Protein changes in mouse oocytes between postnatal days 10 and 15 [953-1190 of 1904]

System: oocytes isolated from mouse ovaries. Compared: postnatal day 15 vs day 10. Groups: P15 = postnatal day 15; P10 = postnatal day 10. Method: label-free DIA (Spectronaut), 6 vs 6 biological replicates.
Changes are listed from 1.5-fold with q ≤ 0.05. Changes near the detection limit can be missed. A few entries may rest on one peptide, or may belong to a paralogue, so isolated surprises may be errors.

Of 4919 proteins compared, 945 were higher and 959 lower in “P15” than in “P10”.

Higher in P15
  Dennd2a, DENN domain-containing protein 2A [Q8C4S8] | 2.1x, 2/2 agree, q=0.04
  Dlg1, Disks large homolog 1 [Q811D0] | 2.1x, 4/4 agree, q=0.01
  Atp2c1, Calcium-transporting ATPase [Q3UZR5] | 2.1x, 6/6 agree, q=8e-06
  Me1, Malic enzyme [Q3TQP6] | 2.1x, 6/6 agree, q=9e-06
  Slc25a48, Solute carrier family 25 member 48 [Q8BW66] | 2.1x, 6/6 agree, q=0.0009
  Mgat4a, Alpha-1,3-mannosyl-glycoprotein 4-beta-N-acetylglucosaminyltransferase A [Q812G0] | 2.1x, 6/6 agree, q=0.0003
  Rai14, Ankycorbin [Q9EP71] | 2.1x, 6/6 agree, q=0.02
  Usp30, Ubiquitin carboxyl-terminal hydrolase 30 [Q3UN04] | 2.1x, 6/6 agree, q=5e-05
  Sypl1, Synaptophysin-like protein 1 [O09117] | 2.1x, 6/6 agree, q=4e-06
  Eola1, Protein EOLA1 [Q9D1F3] | 2.1x, 5/5 agree, q=0.005
  Pnkd, Probable hydrolase PNKD [A0A0R4J1J1] | 2.1x, 4/4 agree, q=0.02
  Alkbh5, RNA demethylase ALKBH5 [Q3TSG4] | 2.1x, 6/6 agree, q=0.0009
  Cd99l2, CD99 antigen-like protein 2 [Q8BIF0] | 2.1x, 6/6 agree, q=0.02
  Nfs1, Cysteine desulfurase [Q9Z1J3] | 2.1x, 6/6 agree, q=4e-06
  Flnc, Filamin-C [Q8VHX6] | 2.1x, 2/2 agree, q=0.03
  Bub1, Mitotic checkpoint serine/threonine-protein kinase BUB1 [O08901] | 2.1x, 6/6 agree, q=0.001
  Arg2, Arginase-2, mitochondrial [O08691] | 2.1x, 6/6 agree, q=1e-05
  Fam234a, Protein FAM234A [Q8C0Z1] | 2.1x, 6/6 agree, q=0.0004
  Fbxw26, F-box and WD-40 domain protein 26 [Q8BI58] | 2.1x, 6/6 agree, q=1e-05
  Mindy3, Ubiquitin carboxyl-terminal hydrolase MINDY-3 [Q9CV28] | 2.1x, 6/6 agree, q=2e-05
  Nbr1, Next to BRCA1 gene 1 protein [A2A4N8] | 2.1x, 6/6 agree, q=0.0001
  Tpm1, Tropomyosin alpha-1 chain [E9Q456] | 2x, 6/6 agree, q=2e-05
  Fbxw28, F-box and WD-40 domain protein 28 [Q3UPQ4] | 2x, 6/6 agree, q=0.0004
  Ube2g1, Ubiquitin-conjugating enzyme E2 G1 [P62254] | 2x, 6/6 agree, q=2e-05
  Pla2g4c, Cytosolic phospholipase A2 gamma [Q64GA5] | 2x, 6/6 agree, q=2e-06
  Ldhb, L-lactate dehydrogenase B chain [P16125] | 2x, 6/6 agree, q=2e-06
  Abhd6, Monoacylglycerol lipase ABHD6 [Q8R2Y0] | 2x, 6/6 agree, q=5e-05
  Abhd16a, Phosphatidylserine lipase ABHD16A [Q9Z1Q2] | 2x, 6/6 agree, q=0.009
  Larp4b, La-related protein 4B [Q6A0A2] | 2x, 6/6 agree, q=4e-06
  Madd, MAP kinase-activating death domain protein [A2AGQ3] | 2x, 6/6 agree, q=0.02
  Scfd1, Sec1 family domain-containing protein 1 [Q8BRF7] | 2x, 6/6 agree, q=1e-06
  Sub1, Activated RNA polymerase II transcriptional coactivator p15 [P11031] | 2x, 6/6 agree, q=6e-06
  Akr1b1, Aldo-keto reductase family 1 member B1 [P45376] | 2x, 6/6 agree, q=2e-06
  Txndc15, Thioredoxin domain-containing protein 15 [Q6P6J9] | 2x, 6/6 agree, q=0.001
  Atg16l1, Autophagy-related protein 16-1 [Q8C0J2] | 2x, 6/6 agree, q=1e-06
  Usp46, Ubiquitin carboxyl-terminal hydrolase 46 [P62069] | 2x, 6/6 agree, q=0.001
  Slc25a15, Mitochondrial ornithine transporter 1 [Q9WVD5] | 2x, 6/6 agree, q=9e-05
  Lyrm4, LYR motif-containing protein 4 [Q8K215] | 2x, 6/6 agree, q=0.0001
  Dennd3, DENN domain-containing protein 3 [A2RT67] | 2x, 4/4 agree, q=0.001
  Mief1, Mitochondrial dynamics protein MID51 [Q8BGV8] | 2x, 4/4 agree, q=0.01
  Sepsecs, O-phosphoseryl-tRNA(Sec) selenium transferase [Q6P6M7] | 2x, 3/3 agree, q=0.02
  G6pdx, Glucose-6-phosphate 1-dehydrogenase X [Q00612] | 2x, 6/6 agree, q=3e-07
  Arrdc1, Arrestin domain-containing protein 1 [Q99KN1] | 2x, 6/6 agree, q=6e-05
  Cycs, Cytochrome c, somatic [P62897] | 2x, 6/6 agree, q=0.001
  Usp2, Ubiquitin carboxyl-terminal hydrolase 2 [O88623] | 2x, 5/5 agree, q=0.005
  Pole4, DNA polymerase epsilon subunit 4 [Q9CQ36] | 2x, 6/6 agree, q=0.007
  Anapc13, Anaphase-promoting complex subunit 13 [Q8R034] | 2x, 3/3 agree, q=0.04
  Flna, Filamin-A [Q8BTM8] | 2x, 6/6 agree, q=8e-05
  Armc10, Armadillo repeat-containing protein 10 [Q9D0L7] | 2x, 6/6 agree, q=9e-05
  Rab27a, Ras-related protein Rab-27A [Q9ERI2] | 2x, 6/6 agree, q=1e-05
  Parpbp, PCNA-interacting partner [Q6IRT3] | 2x, 6/6 agree, q=7e-05
  Rab3gap2, Rab3 GTPase-activating protein non-catalytic subunit [E9QKE4] | 2x, 6/6 agree, q=1e-05
  Prickle2, Prickle-like protein 2 [Q80Y24] | 2x, 6/6 agree, q=0.002
  Acad11, Acyl-CoA dehydrogenase family member 11 [Q80XL6] | 2x, 6/6 agree, q=0.005
  Pramel32, PRAME-like 32 [Q3UX49] | 2x, 5/5 agree, q=0.002
  Ska2, SKA complex subunit 2 [Q9CR46] | 2x, 4/4 agree, q=0.03
  Magi1, Membrane-associated guanylate kinase, WW and PDZ domain-containing protein 1 [Q6RHR9] | 2x, 4/4 agree, q=0.04
  Eras, GTPase ERas [Q7TN89] | 2x, 4/4 agree, q=0.004
  Galm, Galactose mutarotase [Q8K157] | 2x, 6/6 agree, q=2e-06
  Arl3, ADP-ribosylation factor-like protein 3 [Q9WUL7] | 2x, 6/6 agree, q=8e-05
  Znf750, Zinc finger protein 750 [Q8BH05] | 2x, 6/6 agree, q=0.01
  Tbc1d10a, TBC1 domain family member 10A [P58802] | 2x, 6/6 agree, q=0.0001
  Astl, Astacin-like metalloendopeptidase [Q6HA09] | 2x, 6/6 agree, q=1e-06
  Hibadh, 3-hydroxyisobutyrate dehydrogenase, mitochondrial [Q99L13] | 2x, 6/6 agree, q=7e-05
  Scg3, Secretogranin-3 [P47867] | 2x, 6/6 agree, q=3e-05
  Pklr, Pyruvate kinase PKLR [P53657] | 2x, 5/5 agree, q=0.04
  Fbxw13, F-box and WD-40 domain protein 13 [Q8BI57] | 2x, 6/6 agree, q=6e-05
  Mtfr1l, Mitochondrial fission regulator 1-like [Q9CWE0] | 2x, 6/6 agree, q=0.0001
  Dhfr, Dihydrofolate reductase [P00375] | 2x, 6/6 agree, q=3e-05
  Ggct, Gamma-glutamylcyclotransferase [Q9D7X8] | 2x, 6/6 agree, q=2e-06
  Atp1a1, Sodium/potassium-transporting ATPase subunit alpha-1 [Q8VDN2] | 2x, 6/6 agree, q=7e-07
  Atp6v1f, V-type proton ATPase subunit F [Q9D1K2] | 2x, 6/6 agree, q=0.0003
  Mesd, LRP chaperone MESD [Q9ERE7] | 2x, 6/6 agree, q=0.002
  Kiss1, Metastasis-suppressor KiSS-1 [Q6Y4S4] | 2x, 6/6 agree, q=0.03
  Fbxw20, F-box and WD-40 domain protein 12 [Q5U467] | 2x, 6/6 agree, q=7e-07
  Ifit1bl2, Interferon-induced protein with tetratricopeptide repeats 1B-like 2 [Q3U687] | 2x, 6/6 agree, q=2e-05
  Nlrp14, NACHT, LRR and PYD domains-containing protein 14 [Q6B966] | 2x, 6/6 agree, q=2e-06
  Ooep, Oocyte-expressed protein homolog [Q9CWE6] | 1.9x, 6/6 agree, q=3e-05
  Btn1a1, Butyrophilin subfamily 1 member A1 [Q62556] | 1.9x, 6/6 agree, q=0.0001
  Gk2, Glycerol kinase 2 [Q9WU65] | 1.9x, 5/5 agree, q=0.001
  Pkm, Pyruvate kinase PKM [P52480] | 1.9x, 6/6 agree, q=1e-07
  Rragc, Ras-related GTP-binding protein C [Q99K70] | 1.9x, 6/6 agree, q=0.0002
  Arln, Sarcoplasmic/endoplasmic reticulum calcium ATPase regulator ARLN [Q99M08] | 1.9x, 5/6 agree, q=0.007
  Tmem135, Transmembrane protein 135 [Q9CYV5] | 1.9x, 6/6 agree, q=0.0005
  Pcyox1, Prenylcysteine oxidase 1 [Q9CQF9] | 1.9x, 6/6 agree, q=5e-05
  Orc4, Origin recognition complex subunit 4 [O88708] | 1.9x, 6/6 agree, q=0.0002
  Aldh2, Aldehyde dehydrogenase, mitochondrial [P47738] | 1.9x, 6/6 agree, q=2e-06
  Sfr1, Swi5-dependent recombination DNA repair protein 1 homolog [Q8BP27] | 1.9x, 6/6 agree, q=3e-05
  Ldhd, Probable D-lactate dehydrogenase, mitochondrial [Q7TNG8] | 1.9x, 6/6 agree, q=3e-05
  Plxna1, Plexin-A1 [P70206] | 1.9x, 4/5 agree, q=0.03
  Dstn, Destrin [Q9R0P5] | 1.9x, 6/6 agree, q=1e-06
  Nopchap1, NOP protein chaperone 1 [Q9CX66] | 1.9x, 6/6 agree, q=6e-05
  Fam107b, Protein FAM107B [Q3TGF2] | 1.9x, 6/6 agree, q=7e-06
  Dzip1, Cilium assembly protein DZIP1 [Q8BMD2] | 1.9x, 6/6 agree, q=0.0005
  Ptpn11, Tyrosine-protein phosphatase non-receptor type 11 [P35235] | 1.9x, 6/6 agree, q=9e-06
  Nudt5, ADP-sugar pyrophosphatase [Q9JKX6] | 1.9x, 6/6 agree, q=7e-07
  Sirt2, NAD-dependent protein deacetylase sirtuin-2 [Q8VDQ8] | 1.9x, 6/6 agree, q=0.001
  Pik3r4, Phosphoinositide 3-kinase regulatory subunit 4 [Q8VD65] | 1.9x, 6/6 agree, q=2e-06
  Exd2, Exonuclease 3'-5' domain-containing protein 2 [Q8VEG4] | 1.9x, 6/6 agree, q=0.0005
  Rnf216, E3 ubiquitin-protein ligase RNF216 [P58283] | 1.9x, 6/6 agree, q=0.03
  Tpd52, Tumor protein D52 [Q62393] | 1.9x, 6/6 agree, q=4e-06
  Nr1i3, Nuclear receptor subfamily 1 group I member 3 [O35627] | 1.9x, 3/3 agree, q=0.01
  Stx5, Syntaxin-5 [Q8K1E0] | 1.9x, 6/6 agree, q=2e-05
  Txndc12, Thioredoxin domain-containing protein 12 [Q9CQU0] | 1.9x, 6/6 agree, q=7e-06
  Agr3, Anterior gradient protein 3 [Q8R3W7] | 1.9x, 6/6 agree, q=0.0002
  Vma12, Vacuolar ATPase assembly protein VMA12 [Q5SYH2] | 1.9x, 6/6 agree, q=0.0006
  Orc5, Origin recognition complex subunit 5 [Q9WUV0] | 1.9x, 6/6 agree, q=0.002
  Slc38a9, Neutral amino acid transporter 9 [Q8BGD6] | 1.9x, 5/6 agree, q=0.01
  Dock7, Dedicator of cytokinesis protein 7 [Q8R1A4] | 1.9x, 6/6 agree, q=0.0002
  Septin11, Septin-11 [Q8C1B7] | 1.9x, 6/6 agree, q=0.0006
  Nipsnap1, Protein NipSnap homolog 1 [O55125] | 1.9x, 6/6 agree, q=1e-05
  Ube2k, Ubiquitin-conjugating enzyme E2 K [P61087] | 1.9x, 6/6 agree, q=4e-06
  E330021D16Rik, RIKEN cDNA E330021D16 gene [Q8BW45] | 1.9x, 6/6 agree, q=0.0002
  Gucy2e, Retinal guanylyl cyclase 1 [P52785] | 1.9x, 6/6 agree, q=0.0002
  Capn7, Calpain-7 [Q9R1S8] | 1.9x, 6/6 agree, q=0.0004
  Akr1a1, Aldo-keto reductase family 1 member A1 [Q9JII6] | 1.9x, 6/6 agree, q=4e-06
  Pex14, Peroxisomal membrane protein PEX14 [Q9R0A0] | 1.9x, 6/6 agree, q=3e-05
  Gnpda1, Glucosamine-6-phosphate deaminase 1 [O88958] | 1.9x, 6/6 agree, q=6e-05
  Atp6v1a, V-type proton ATPase catalytic subunit A [P50516] | 1.9x, 6/6 agree, q=9e-07

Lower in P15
  G3bp1, Ras GTPase-activating protein-binding protein 1 [P97855] | 2.2x, 6/6 agree, q=2e-05
  Tcf12, Transcription factor 12 [Q61286] | 2.2x, 2/2 agree, q=0.008
  Spcs1, Signal peptidase complex subunit 1 [A0A2I3BRW0] | 2.2x, 6/6 agree, q=0.008
  Safb2, Scaffold attachment factor B2 [Q80YR5] | 2.2x, 6/6 agree, q=5e-05
  Mrps22, Small ribosomal subunit protein mS22 [Q9CXW2] | 2.2x, 6/6 agree, q=0.0002
  Eral1, GTPase Era, mitochondrial [Q9CZU4] | 2.2x, 5/5 agree, q=2e-05
  Gstm2, Glutathione S-transferase Mu 2 [P15626] | 2.2x, 6/6 agree, q=3e-05
  Mtmr4, Phosphatidylinositol-3,5-bisphosphate 3-phosphatase MTMR4 [Q91XS1] | 2.2x, 6/6 agree, q=0.003
  Rfc3, Replication factor C subunit 3 [Q8R323] | 2.2x, 6/6 agree, q=3e-05
  Gatad2b, Transcriptional repressor p66-beta [Q8VHR5] | 2.2x, 3/3 agree, q=0.006
  Mrps30, Large ribosomal subunit protein mL65 [Q9D0G0] | 2.2x, 6/6 agree, q=0.003
  Prpf3, U4/U6 small nuclear ribonucleoprotein Prp3 [Q922U1] | 2.2x, 5/5 agree, q=0.0008
  Lig1, DNA ligase 1 [P37913] | 2.2x, 6/6 agree, q=0.0001
  Prmt9, Protein arginine N-methyltransferase 9 [Q3U3W5] | 2.2x, 5/5 agree, q=0.003
  Sec31b, Protein transport protein Sec31B [Q3TZ89] | 2.2x, 5/5 agree, q=0.0002
  Ppp3cb, Serine/threonine-protein phosphatase 2B catalytic subunit beta isoform [P48453] | 2.2x, 6/6 agree, q=9e-05
  Grpel1, GrpE protein homolog 1, mitochondrial [Q99LP6] | 2.2x, 6/6 agree, q=2e-05
  Rnps1, RNA-binding protein with serine-rich domain 1 [Q99M28] | 2.2x, 6/6 agree, q=0.0003
  Zfand6, AN1-type zinc finger protein 6 [Q9DCH6] | 2.2x, 6/6 agree, q=1e-05
  Map3k6, Mitogen-activated protein kinase kinase kinase 6 [Q9WTR2] | 2.2x, 5/6 agree, q=0.008
  Cd9, CD9 antigen [P40240] | 2.2x, 6/6 agree, q=0.0004
  Nsun2, RNA cytosine C(5)-methyltransferase NSUN2 [Q1HFZ0] | 2.2x, 6/6 agree, q=1e-05
  Trmt1, tRNA (guanine(26)-N(2))-dimethyltransferase [Q3TX08] | 2.2x, 6/6 agree, q=0.0007
  Nol9, Polynucleotide 5'-hydroxyl-kinase NOL9 [Q3TZX8] | 2.2x, 6/6 agree, q=0.009
  Cdk11b, Cyclin-dependent kinase 11B [P24788] | 2.2x, 6/6 agree, q=0.003
  Ccdc9, Coiled-coil domain-containing protein 9 [D3YW42] | 2.2x, 6/6 agree, q=0.0003
  Polr2a, DNA-directed RNA polymerase II subunit RPB1 [P08775] | 2.2x, 6/6 agree, q=0.0002
  Ablim1, Actin-binding LIM protein 1 [E9Q9C7] | 2.2x, 6/6 agree, q=0.007
  Rcc2, Protein RCC2 [Q8BK67] | 2.2x, 6/6 agree, q=2e-05
  Rabgap1, Rab GTPase-activating protein 1 [A2AWA9] | 2.2x, 6/6 agree, q=4e-06
  Mrps9, Small ribosomal subunit protein uS9m [Q9D7N3] | 2.2x, 6/6 agree, q=0.001
  Sf3a2, Splicing factor 3A subunit 2 [G3UVU2] | 2.2x, 6/6 agree, q=0.003
  Tmem123, Porimin [Q91Z22] | 2.2x, 4/4 agree, q=0.02
  Ylpm1, YLP motif-containing protein 1 [D3YWX2] | 2.2x, 6/6 agree, q=0.001
  Q8BGC1, UPF0489 protein C5orf22 homolog | 2.2x, 3/3 agree, q=0.05
  Ppp4r3a, Serine/threonine-protein phosphatase 4 regulatory subunit 3A [E9Q481] | 2.2x, 6/6 agree, q=0.004
  Aplp2, Amyloid beta precursor-like protein 2 [Q60709] | 2.2x, 6/6 agree, q=1e-06
  Rbmxl2, RNA-binding motif protein, X-linked-like 2 [Q9DAE2] | 2.1x, 6/6 agree, q=1e-05
  Sf3a3, Splicing factor 3A subunit 3 [Q9D554] | 2.1x, 6/6 agree, q=0.0002
  Kpna4, Importin subunit alpha-3 [O35343] | 2.1x, 6/6 agree, q=3e-06
  Ddx39b, Spliceosome RNA helicase Ddx39b [Q9Z1N5] | 2.1x, 6/6 agree, q=2e-06
  Mrps5, Small ribosomal subunit protein uS5m [Q99N87] | 2.1x, 6/6 agree, q=0.0004
  Papola, Poly(A) polymerase alpha [Q61183] | 2.1x, 6/6 agree, q=0.0002
  Pih1d1, PIH1 domain-containing protein 1 [Q9CQJ2] | 2.1x, 6/6 agree, q=0.0007
  Mgmt, Methylated-DNA--protein-cysteine methyltransferase [P26187] | 2.1x, 6/6 agree, q=0.003
  Map7, Ensconsin [E9QMU3] | 2.1x, 6/6 agree, q=2e-06
  Faf2, FAS-associated factor 2 [Q3TDN2] | 2.1x, 6/6 agree, q=0.0005
  Ppp4r2, Serine/threonine-protein phosphatase 4 regulatory subunit 2 [Q0VGB7] | 2.1x, 6/6 agree, q=0.003
  Mex3c, RNA-binding E3 ubiquitin-protein ligase MEX3C [Q05A36] | 2.1x, 6/6 agree, q=0.006
  Dhx15, ATP-dependent RNA helicase DHX15 [O35286] | 2.1x, 6/6 agree, q=4e-07
  Magoh, Protein mago nashi homolog [P61327] | 2.1x, 6/6 agree, q=8e-05
  Hspa13, Heat shock 70 kDa protein 13 [Q8BM72] | 2.1x, 3/3 agree, q=0.05
  Mri1, Methylthioribose-1-phosphate isomerase [Q9CQT1] | 2.1x, 4/4 agree, q=0.006
  Cul5, Cullin-5 [Q9D5V5] | 2.1x, 6/6 agree, q=0.0002
  Supt5h, Transcription elongation factor SPT5 [O55201] | 2.1x, 6/6 agree, q=0.0003
  Inpp5f, Phosphatidylinositide phosphatase SAC2 [Q8CDA1] | 2.1x, 6/6 agree, q=5e-06
  Endog, Endonuclease G, mitochondrial [O08600] | 2.1x, 5/5 agree, q=0.0008
  Srsf3, Serine/arginine-rich splicing factor 3 [P84104] | 2.1x, 6/6 agree, q=0.0001
  Ipo8, Importin-8 [Q7TMY7] | 2.1x, 6/6 agree, q=0.0003
  Wdr7, WD repeat-containing protein 7 [Q920I9] | 2.1x, 6/6 agree, q=3e-05
  Dohh, Deoxyhypusine hydroxylase [Q99LN9] | 2.1x, 6/6 agree, q=0.0003
  Wdr77, Methylosome protein WDR77 [Q99J09] | 2.1x, 6/6 agree, q=0.0003
  1700067K01Rik, UPF0575 protein C19orf67 homolog [Q8CF25] | 2.1x, 6/6 agree, q=0.02
  Nup153, Nuclear pore complex protein Nup153 [E9Q3G8] | 2.1x, 5/6 agree, q=0.03
  Exoc7, Exocyst complex component 7 [O35250] | 2.1x, 5/6 agree, q=0.04
  Klc2, Kinesin light chain [D3YXZ3] | 2.1x, 6/6 agree, q=0.04
  Prpf40a, Pre-mRNA-processing factor 40 homolog A [Q9R1C7] | 2.1x, 6/6 agree, q=3e-05
  Psmg3, Proteasome assembly chaperone 3 [Q9CZH3] | 2.1x, 6/6 agree, q=0.0003
  Rps27l, Small ribosomal subunit protein eS27-like [Q6ZWY3] | 2.1x, 6/6 agree, q=0.0003
  Ahsa2, Activator of 90 kDa heat shock protein ATPase homolog 2 [Q8N9S3] | 2.1x, 6/6 agree, q=1e-05
  Gatd1, Glutamine amidotransferase-like class 1 domain-containing protein 1 [Q8BFQ8] | 2.1x, 5/6 agree, q=0.02
  Hgh1, Protein HGH1 homolog [Q8C3I8] | 2.1x, 6/6 agree, q=0.002
  Cpsf4, Cleavage and polyadenylation specificity factor subunit 4 [B2LVG5] | 2.1x, 6/6 agree, q=0.02
  Fam136a, Protein FAM136A [Q9CR98] | 2.1x, 6/6 agree, q=4e-05
  Rab33b, Ras-related protein Rab-33B [O35963] | 2.1x, 6/6 agree, q=0.007
  Acp5, Tartrate-resistant acid phosphatase type 5 [Q05117] | 2.1x, 6/6 agree, q=0.002
  Baiap2l1, BAR/IMD domain-containing adapter protein 2-like 1 [Q9DBJ3] | 2.1x, 6/6 agree, q=0.0001
  Fbxo40, F-box only protein 40 [P62932] | 2x, 6/6 agree, q=3e-05
  Acaa1a, 3-ketoacyl-CoA thiolase A, peroxisomal [Q921H8] | 2x, 6/6 agree, q=9e-06
  Txlna, Alpha-taxilin [Q6PAM1] | 2x, 6/6 agree, q=2e-05
  Decr1, 2,4-dienoyl-CoA reductase [(3E)-enoyl-CoA-producing], mitochondrial [Q9CQ62] | 2x, 5/5 agree, q=0.03
  Med25, Mediator of RNA polymerase II transcription subunit 25 [Q8VCB2] | 2x, 6/6 agree, q=0.007
  Yme1l1, ATP-dependent zinc metalloprotease YME1L1 [O88967] | 2x, 6/6 agree, q=0.0008
  Nobox, Homeobox protein NOBOX [Q8VIH1] | 2x, 6/6 agree, q=6e-05
  Elp1, Elongator complex protein 1 [Q7TT37] | 2x, 6/6 agree, q=5e-05
  Ppwd1, Peptidylprolyl isomerase domain and WD repeat-containing protein 1 [Q8CEC6] | 2x, 6/6 agree, q=0.006
  Mrpl50, Large ribosomal subunit protein mL50 [Q8VDT9] | 2x, 4/4 agree, q=0.01
  Srsf7, Serine/arginine-rich splicing factor 7 [Q8BL97] | 2x, 6/6 agree, q=6e-06
  Memo1, Protein MEMO1 [Q91VH6] | 2x, 6/6 agree, q=0.0001
  Arhgef1, Rho guanine nucleotide exchange factor 1 [Q61210] | 2x, 3/3 agree, q=0.02
  Sycp2l, Synaptonemal complex protein 2-like [A0A0M3U1B0] | 2x, 5/6 agree, q=0.02
  Dock1, Dedicator of cytokinesis protein 1 [Q8BUR4] | 2x, 6/6 agree, q=0.0008
  Zfr, Zinc finger RNA-binding protein [O88532] | 2x, 6/6 agree, q=0.0006
  Armc8, Armadillo repeat-containing protein 8 [G3X920] | 2x, 6/6 agree, q=9e-07
  Csde1, Cold shock domain-containing protein E1 [Q91W50] | 2x, 6/6 agree, q=1e-06
  Esyt2, Extended synaptotagmin-2 [Q3TZZ7] | 2x, 6/6 agree, q=0.002
  Akap12, A-kinase anchor protein 12 [Q9WTQ5] | 2x, 6/6 agree, q=9e-07
  Strn3, Striatin-3 [Q9ERG2] | 2x, 6/6 agree, q=0.0005
  Smad2, Mothers against decapentaplegic homolog 2 [Q62432] | 2x, 6/6 agree, q=0.001
  Tcea1, Transcription elongation factor A protein 1 [P10711] | 2x, 6/6 agree, q=2e-05
  Gcsh, Glycine cleavage system H protein, mitochondrial [Q91WK5] | 2x, 6/6 agree, q=0.003
  Pabpc6, Polyadenylate-binding protein [Q9D4E6] | 2x, 4/4 agree, q=0.01
  Sdf4, 45 kDa calcium-binding protein [Q61112] | 2x, 6/6 agree, q=0.002
  Hdgfl2, Hepatoma-derived growth factor-related protein 2 [Q3UMU9] | 2x, 6/6 agree, q=2e-05
  Rnf7, RING-box protein 2 [Q9WTZ1] | 2x, 6/6 agree, q=0.0003
  Lap3, Cytosol aminopeptidase [Q9CPY7] | 2x, 6/6 agree, q=0.0004
  Coa3, Cytochrome c oxidase assembly factor 3 homolog, mitochondrial [Q9D2R6] | 2x, 6/6 agree, q=0.006
  Diaph3, Protein diaphanous homolog 3 [Q9Z207] | 2x, 6/6 agree, q=0.0004
  Prpsap1, Phosphoribosyl pyrophosphate synthase-associated protein 1 [Q9D0M1] | 2x, 5/5 agree, q=0.03
  Ublcp1, Ubiquitin-like domain-containing CTD phosphatase 1 [Q8BGR9] | 2x, 6/6 agree, q=2e-05
  Eif2b2, Translation initiation factor eIF2B subunit beta [Q99LD9] | 2x, 6/6 agree, q=0.0001
  Ide, Insulin-degrading enzyme [Q8CGB9] | 2x, 6/6 agree, q=0.0003
  Usp16, Ubiquitin carboxyl-terminal hydrolase 16 [Q99LG0] | 2x, 6/6 agree, q=0.002
  Rfc4, Replication factor C subunit 4 [Q99J62] | 2x, 6/6 agree, q=0.002
  Mrpl28, Large ribosomal subunit protein bL28m [Q9D1B9] | 2x, 6/6 agree, q=0.006
  Spice1, Spindle and centriole-associated protein 1 [Q8C804] | 2x, 6/6 agree, q=0.0004
  Mrps17, Small ribosomal subunit protein uS17m [Q9CQE3] | 2x, 6/6 agree, q=0.001
  Rfc5, Replication factor C subunit 5 [Q9D0F6] | 2x, 6/6 agree, q=3e-05
  Pabpc1, Polyadenylate-binding protein 1 [P29341] | 2x, 6/6 agree, q=2e-07